Title: ugt5g1 (UDP glucuronosyltransferase 5 family, polypeptide G1) in Danio rerio

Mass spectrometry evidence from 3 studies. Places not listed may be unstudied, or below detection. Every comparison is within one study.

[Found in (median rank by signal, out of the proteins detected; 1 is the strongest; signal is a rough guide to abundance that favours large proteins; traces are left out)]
testis  #660 of 1100 (1 study)
ventricle  #2800 of 5000 (1 study)
atrium  #3300 of 5300 (1 study)
larval trunk  #3900 of 6800 (1 study)